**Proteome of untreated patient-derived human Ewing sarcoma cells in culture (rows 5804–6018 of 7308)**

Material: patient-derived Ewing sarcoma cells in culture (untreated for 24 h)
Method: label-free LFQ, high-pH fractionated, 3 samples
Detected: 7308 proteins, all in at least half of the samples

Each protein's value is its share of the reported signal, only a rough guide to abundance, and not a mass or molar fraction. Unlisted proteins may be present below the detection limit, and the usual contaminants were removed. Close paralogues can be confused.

rank	gene	name	amount (ppm)
5804	DPAGT1	UDP-N-acetylglucosamine--dolichyl-phosphate N-acetylglucosaminephosphotransferase	3.9
5805	ALS2	Alsin	3.9
5806	CDH4	Cadherin-4	3.9
5807	ZNF516	Zinc finger protein 516	3.9
5808	ABCB10	ATP-binding cassette sub-family B member 10, mitochondrial	3.9
5809	GCNT4	Beta-1,3-galactosyl-O-glycosyl-glycoprotein beta-1,6-N-acetylglucosaminyltransferase 4	3.9
5810	SLC25A17	Peroxisomal membrane protein PMP34	3.9
5811	PMAIP1	Phorbol-12-myristate-13-acetate-induced protein 1	3.9
5812	BACH1	Transcription regulator protein BACH1	3.9
5813	NCOA3	Nuclear receptor coactivator 3	3.9
5814	ADARB1	Double-stranded RNA-specific editase 1	3.9
5815	PLEKHA3	Pleckstrin homology domain-containing family A member 3	3.9
5816	CEP152	Centrosomal protein of 152 kDa	3.8
5817	IRAK1	Interleukin-1 receptor-associated kinase 1	3.8
5818	GTSE1	G2 and S phase-expressed protein 1	3.8
5819	ATG2A	Autophagy-related protein 2 homolog A	3.8
5820	FAM32A	Protein FAM32A	3.8
5821	USP31	Ubiquitin carboxyl-terminal hydrolase 31	3.8
5822	BLOC1S4	Biogenesis of lysosome-related organelles complex 1 subunit 4	3.8
5823	INTS8	Integrator complex subunit 8	3.8
5824	ZNF280C	Zinc finger protein 280C	3.8
5825	PMEL	Melanocyte protein PMEL	3.8
5826	ADCY3	Adenylate cyclase type 3	3.8
5827	GAS2L1	GAS2-like protein 1	3.8
5828	TSR3	18S rRNA aminocarboxypropyltransferase	3.8
5829	ALKBH4	Alpha-ketoglutarate-dependent dioxygenase alkB homolog 4	3.8
5830	NAT1	Arylamine N-acetyltransferase 1	3.8
5831	PIGG	GPI ethanolamine phosphate transferase 2, catalytic subunit	3.8
5832	NTAQ1	Protein N-terminal glutamine amidohydrolase	3.8
5833	MARCHF9	E3 ubiquitin-protein ligase MARCHF9	3.8
5834	ATN1	Atrophin-1	3.8
5835	LRRK2	Leucine-rich repeat serine/threonine-protein kinase 2	3.8
5836	TFPI	Tissue factor pathway inhibitor	3.8
5837	NCOA6	Nuclear receptor coactivator 6	3.8
5838	PRMT9	Protein arginine N-methyltransferase 9	3.8
5839	STXBP4	Syntaxin-binding protein 4	3.8
5840	GTF2H3	General transcription factor IIH subunit 3	3.8
5841	PARD3	Partitioning defective 3 homolog	3.8
5842	SLC36A4	Neutral amino acid uniporter 4	3.8
5843	ZCCHC17	Zinc finger CCHC domain-containing protein 17	3.8
5844	B3GALT6	Beta-1,3-galactosyltransferase 6	3.7
5845	PRRX1	Paired mesoderm homeobox protein 1	3.7
5846	MRFAP1	MORF4 family-associated protein 1	3.7
5847	CCNC	Cyclin-C	3.7
5848	GUF1	Translation factor GUF1, mitochondrial	3.7
5849	TXNDC15	Thioredoxin domain-containing protein 15	3.7
5850	ARMH3	Armadillo-like helical domain-containing protein 3	3.7
5851	CEP192	Centrosomal protein of 192 kDa	3.7
5852	ZBTB1	Zinc finger and BTB domain-containing protein 1	3.7
5853	ARHGAP19	Rho GTPase-activating protein 19	3.7
5854	OXSM	3-oxoacyl-[acyl-carrier-protein] synthase, mitochondrial	3.7
5855	WDR19	WD repeat-containing protein 19	3.7
5856	JAGN1	Protein jagunal homolog 1	3.7
5857	ULBP2/RAET1L	UL16-binding protein 2	3.7
5858	TASOR2	Protein TASOR 2	3.7
5859	UBALD2	UBA-like domain-containing protein 2	3.7
5860	SOWAHC	Ankyrin repeat domain-containing protein SOWAHC	3.7
5861	TBC1D25	TBC1 domain family member 25	3.7
5862	SMAD1	Mothers against decapentaplegic homolog 1	3.7
5863	RAB29	Ras-related protein Rab-7L1	3.7
5864	FEZ2	Fasciculation and elongation protein zeta-2	3.7
5865	ACTR5	Actin-related protein 5	3.7
5866	H7BYZ3	EF-hand domain-containing protein	3.7
5867	DDA1	DET1- and DDB1-associated protein 1	3.7
5868	PFKFB4	6-phosphofructo-2-kinase/fructose-2,6-bisphosphatase 4	3.7
5869	STK17B	Serine/threonine-protein kinase 17B	3.7
5870	ARHGEF28	Rho guanine nucleotide exchange factor 28	3.7
5871	TP53	Cellular tumor antigen p53	3.7
5872	ERMAP	Erythroid membrane-associated protein	3.7
5873	FAM120C	Constitutive coactivator of PPAR-gamma-like protein 2	3.7
5874	PNISR	Arginine/serine-rich protein PNISR	3.7
5875	NAGA	Alpha-N-acetylgalactosaminidase	3.7
5876	DHX35	Probable ATP-dependent RNA helicase DHX35	3.7
5877	SDHC	Succinate dehydrogenase cytochrome b560 subunit, mitochondrial	3.7
5878	SLC9A7	Sodium/hydrogen exchanger 7	3.7
5879	RNF181	E3 ubiquitin-protein ligase RNF181	3.7
5880	CCM2	Cerebral cavernous malformations 2 protein	3.6
5881	RBM5	RNA-binding protein 5	3.6
5882	LRP8	Low-density lipoprotein receptor-related protein 8	3.6
5883	FHIP2A	FHF complex subunit HOOK interacting protein 2A	3.6
5884	KRIT1	Krev interaction trapped protein 1	3.6
5885	HLTF	Helicase-like transcription factor	3.6
5886	CTIF	CBP80/20-dependent translation initiation factor	3.6
5887	SLC29A2	Equilibrative nucleoside transporter 2	3.6
5888	TSTD1	Thiosulfate:glutathione sulfurtransferase	3.6
5889	PHF21A	PHD finger protein 21A	3.6
5890	DENND6A	Protein DENND6A	3.6
5891	ZNF316	Zinc finger protein 316	3.6
5892	ELF2	ETS-related transcription factor Elf-2	3.6
5893	LGALSL	Galectin-related protein	3.6
5894	ID1	DNA-binding protein inhibitor ID-1	3.6
5895	URM1	Ubiquitin-related modifier 1	3.6
5896	NXPH4	Neurexophilin-4	3.6
5897	DSTYK	Dual serine/threonine and tyrosine protein kinase	3.6
5898	WBP4	WW domain-binding protein 4	3.6
5899	ZCCHC3	Zinc finger CCHC domain-containing protein 3	3.6
5900	NSMCE4A	Non-structural maintenance of chromosomes element 4 homolog A	3.6
5901	DDX60L	Probable ATP-dependent RNA helicase DDX60-like	3.6
5902	FBN2	Fibrillin-2	3.6
5903	SDSL	Serine dehydratase-like	3.6
5904	FKBPL	FK506-binding protein-like	3.6
5905	DHRS13	Dehydrogenase/reductase SDR family member 13	3.6
5906	MPV17L2	Mpv17-like protein 2	3.6
5907	GCHFR	GTP cyclohydrolase 1 feedback regulatory protein	3.6
5908	PHYHIPL	Phytanoyl-CoA hydroxylase-interacting protein-like	3.6
5909	ZNF384	Zinc finger protein 384	3.6
5910	ATP13A2	Polyamine-transporting ATPase 13A2	3.6
5911	AKAP17A	A-kinase anchor protein 17A	3.6
5912	DUSP23	Dual specificity protein phosphatase 23	3.6
5913	CNTROB	Centrobin	3.5
5914	SPECC1L	Cytospin-A	3.5
5915	MIEF1	Mitochondrial dynamics protein MIEF1	3.5
5916	SHPRH	E3 ubiquitin-protein ligase SHPRH	3.5
5917	NCKAP5L	Nck-associated protein 5-like	3.5
5918	RCOR3	REST corepressor 3	3.5
5919	MANEA	Glycoprotein endo-alpha-1,2-mannosidase	3.5
5920	OBI1	ORC ubiquitin ligase 1	3.5
5921	ATP8A1	Phospholipid-transporting ATPase IA	3.5
5922	ZNF280D	Zinc finger protein 280D	3.5
5923	CEP135	Centrosomal protein of 135 kDa	3.5
5924	ZBTB40	Zinc finger and BTB domain-containing protein 40	3.5
5925	CENPM	Centromere protein M	3.5
5926	STYX	Serine/threonine/tyrosine-interacting protein	3.5
5927	AP1AR	AP-1 complex-associated regulatory protein	3.5
5928	UTP23	rRNA-processing protein UTP23 homolog	3.5
5929	STARD4	StAR-related lipid transfer protein 4	3.5
5930	METTL17	Ribosome assembly protein METTL17, mitochondrial	3.5
5931	SMIM7	Small integral membrane protein 7	3.5
5932	DHX32	Putative pre-mRNA-splicing factor ATP-dependent RNA helicase DHX32	3.5
5933	DIXDC1	Dixin	3.5
5934	MFSD4B	Sodium-dependent glucose transporter 1	3.5
5935	GPN2	GPN-loop GTPase 2	3.5
5936	ATP8B1	Phospholipid-transporting ATPase IC	3.5
5937	ARID4A	AT-rich interactive domain-containing protein 4A	3.5
5938	ETV6	Transcription factor ETV6	3.5
5939	MAP3K6	Mitogen-activated protein kinase kinase kinase 6	3.5
5940	TXNDC16	Thioredoxin domain-containing protein 16	3.5
5941	MICAL3	[F-actin]-monooxygenase MICAL3	3.5
5942	MED30	Mediator of RNA polymerase II transcription subunit 30	3.5
5943	ENTPD4	Ectonucleoside triphosphate diphosphohydrolase 4	3.5
5944	ALG5	Dolichyl-phosphate beta-glucosyltransferase	3.5
5945	PAFAH2	Platelet-activating factor acetylhydrolase 2, cytoplasmic	3.5
5946	PARP10	Protein mono-ADP-ribosyltransferase PARP10	3.5
5947	CNPY4	Protein canopy homolog 4	3.5
5948	INPP5K	Inositol polyphosphate 5-phosphatase K	3.5
5949	NBEAL1	Neurobeachin-like protein 1	3.5
5950	NTM	Neurotrimin	3.5
5951	DVL3	Segment polarity protein dishevelled homolog DVL-3	3.5
5952	CTBS	Di-N-acetylchitobiase	3.5
5953	DFFB	DNA fragmentation factor subunit beta	3.5
5954	NUMBL	Numb-like protein	3.5
5955	SLBP	Histone RNA hairpin-binding protein	3.4
5956	MT-CO1	Cytochrome c oxidase subunit 1	3.4
5957	ULK1	Serine/threonine-protein kinase ULK1	3.4
5958	TTC39C	Tetratricopeptide repeat protein 39C	3.4
5959	C1orf122	Uncharacterized protein C1orf122	3.4
5960	TCF12	Transcription factor 12	3.4
5961	TYW1/TYW1B	S-adenosyl-L-methionine-dependent tRNA 4-demethylwyosine synthase TYW1	3.4
5962	SLC25A20	Mitochondrial carnitine/acylcarnitine carrier protein	3.4
5963	HEMK2	Methyltransferase HEMK2	3.4
5964	CMPK2	UMP-CMP kinase 2, mitochondrial	3.4
5965	SMUG1	Single-strand selective monofunctional uracil DNA glycosylase	3.4
5966	ENTPD5	Nucleoside diphosphate phosphatase ENTPD5	3.4
5967	MTO1	5-taurinomethyluridine-[tRNA] synthase subunit MTO1, mitochondrial	3.4
5968	DCP2	m7GpppN-mRNA hydrolase	3.4
5969	DOLPP1	Dolichyldiphosphatase 1	3.4
5970	UBP1	Upstream-binding protein 1	3.4
5971	ALX1	ALX homeobox protein 1	3.4
5972	GCFC2	Intron Large complex component GCFC2	3.4
5973	ITGB2	Integrin beta	3.4
5974	ACTR8	Actin-related protein 8	3.4
5975	C9orf40	Uncharacterized protein C9orf40	3.4
5976	TMEM230	Transmembrane protein 230	3.4
5977	ARMC9	LisH domain-containing protein ARMC9	3.4
5978	ATF1	Cyclic AMP-dependent transcription factor ATF-1	3.4
5979	FOXP1	Forkhead box protein P1	3.4
5980	SLC26A2	Sulfate transporter	3.4
5981	MED13L	Mediator of RNA polymerase II transcription subunit 13-like	3.4
5982	ZNF593	Zinc finger protein 593	3.4
5983	JUNB	Transcription factor JunB	3.4
5984	SMTN	Smoothelin	3.4
5985	TOP3A	DNA topoisomerase 3-alpha	3.4
5986	MYADM	Myeloid-associated differentiation marker	3.4
5987	PHLDB1	Pleckstrin homology-like domain family B member 1	3.4
5988	RP9	Retinitis pigmentosa 9 protein	3.4
5989	PALM	Paralemmin-1	3.4
5990	MRPS17	Small ribosomal subunit protein uS17m	3.3
5991	PLEKHO2	Pleckstrin homology domain-containing family O member 2	3.3
5992	NKIRAS2	NF-kappa-B inhibitor-interacting Ras-like protein 2	3.3
5993	SLC25A15	Mitochondrial ornithine transporter 1	3.3
5994	EPHB2	Ephrin type-B receptor 2	3.3
5995	MINPP1	Multiple inositol polyphosphate phosphatase 1	3.3
5996	RLF	Zinc finger protein Rlf	3.3
5997	TBC1D2B	TBC1 domain family member 2B	3.3
5998	DYNC2I1	Cytoplasmic dynein 2 intermediate chain 1	3.3
5999	TTC3	E3 ubiquitin-protein ligase TTC3	3.3
6000	ENDOG	Endonuclease G, mitochondrial	3.3
6001	MRPS14	Small ribosomal subunit protein uS14m	3.3
6002	ANKZF1	tRNA endonuclease ANKZF1	3.3
6003	AGTPBP1	Cytosolic carboxypeptidase 1	3.3
6004	TIMM17B	Mitochondrial import inner membrane translocase subunit Tim17-B	3.3
6005	NUDT3	Diphosphoinositol polyphosphate phosphohydrolase 1	3.3
6006	USP30	Ubiquitin carboxyl-terminal hydrolase 30	3.3
6007	NUP42	Nucleoporin NUP42	3.3
6008	AMMECR1L	AMMECR1-like protein	3.3
6009	TNRC6C	Trinucleotide repeat-containing gene 6C protein	3.3
6010	DROSHA	Ribonuclease 3	3.3
6011	TBL1X	F-box-like/WD repeat-containing protein TBL1X	3.3
6012	FGFR1OP2	FGFR1 oncogene partner 2	3.3
6013	PCDHGA7	Protocadherin gamma-A7	3.3
6014	STK35	Serine/threonine-protein kinase 35	3.3
6015	SART3		3.3
6016	ZDHHC12	Palmitoyltransferase ZDHHC12	3.3
6017	PDCL	Phosducin-like protein	3.3
6018	PDK1	[Pyruvate dehydrogenase (acetyl-transferring)] kinase isozyme 1, mitochondrial	3.3